**ATP synthase protein 8 (ATP8) in Macaca fascicularis**

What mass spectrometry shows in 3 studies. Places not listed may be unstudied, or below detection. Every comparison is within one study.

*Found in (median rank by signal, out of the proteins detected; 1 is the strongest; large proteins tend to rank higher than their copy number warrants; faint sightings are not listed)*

• cerebral cortex; no. 530 of 5300 (1 study)
• spinal cord; no. 760 of 5200 (1 study)
• liver; no. 1400 of 4300 (1 study)

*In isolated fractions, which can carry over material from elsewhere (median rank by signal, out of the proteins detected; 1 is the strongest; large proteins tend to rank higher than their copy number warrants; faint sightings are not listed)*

• cerebral cortex, synaptosomes; no. 180 of 7900 (1 study)